Mitochondrial import inner membrane translocase subunit Tim21 (TIMM21), Sus scrofa

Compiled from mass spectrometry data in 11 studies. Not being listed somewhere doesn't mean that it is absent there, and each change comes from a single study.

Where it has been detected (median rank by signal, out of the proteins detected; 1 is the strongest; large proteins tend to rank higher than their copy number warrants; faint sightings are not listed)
anterior pituitary cells — no. 1900 of 6400 (1 study)
heart — no. 1300 of 2400 (1 study)
heart left ventricle — no. 1800 of 3500 (1 study)
kidney — no. 1900 of 3300 (1 study)
liver — no. 2600 of 5600 (1 study)
cecum — no. 2100 of 3500 (1 study)
pancreatic ductal organoids — no. 3300 of 8300 (1 study)
longissimus dorsi muscle — no. 2800 of 5100 (1 study)
endometrium — no. 3100 of 5100 (1 study)
caudate nucleus — no. 3300 of 5100 (1 study)
pancreas — no. 4400 of 6900 (1 study)

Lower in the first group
6 months vs 0 months old, small-body Lijiang pigs, in longissimus dorsi muscle of small-body Lijiang pigs: 1.8× (n=3)